Title: Alkaline ceramidase YPC1 (YPC1), Saccharomyces cerevisiae [P38298]

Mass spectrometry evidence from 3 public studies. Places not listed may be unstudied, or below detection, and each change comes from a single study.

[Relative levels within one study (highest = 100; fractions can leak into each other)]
  fractions of cultured cells: ER membranes, Rtn1 immunoisolation 100, carbonate-washed membranes 29, crude membranes 13, whole 7

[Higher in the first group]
  37 °C for 60 min vs 25 °C, wild type [Saccharomyces cerevisiae cells]: 2.2x (n=3)
  37 °C vs 23 °C in wild type [mitochondria isolated from Saccharomyces cerevisiae YPH499 cells]: 1.6x (n=4)